# Drosophila melanogaster CG6512, isoform A (CG6512)

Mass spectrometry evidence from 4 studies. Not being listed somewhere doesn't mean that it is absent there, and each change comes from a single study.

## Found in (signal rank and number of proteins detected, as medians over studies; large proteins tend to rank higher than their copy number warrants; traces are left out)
- whole body; no. 560 of 3100 (1 study)
- S2R+ cells; no. 1700 of 4200 (1 study)

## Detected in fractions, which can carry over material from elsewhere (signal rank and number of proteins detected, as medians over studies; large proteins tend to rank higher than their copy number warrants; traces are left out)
- S2 cells, lipid droplets; no. 430 of 4100 (1 study)
- embryo, nucleus; no. 820 of 3600 (1 study)

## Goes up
- Virilizer knockdown vs lacZ control knockdown — Drosophila S2R+ cells — 1.7x (n=4)